== BCAM1919 (Hypothetical phage protein), Burkholderia cenocepacia ==

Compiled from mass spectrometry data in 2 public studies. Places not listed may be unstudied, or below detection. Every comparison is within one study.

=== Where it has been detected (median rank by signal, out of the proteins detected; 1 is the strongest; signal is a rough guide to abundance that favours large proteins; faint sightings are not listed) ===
cultured cells [#470 of 3200 (2 studies, 230 to 710)]

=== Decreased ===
Burkholderia cenocepacia K56-2 whole cells grown in LB; OGC deletion vs wild type: 1.6× (n=5)
Burkholderia cenocepacia K56-2 whole cells grown in LB; pglL and OGC double deletion vs wild type: 1.5× (n=5)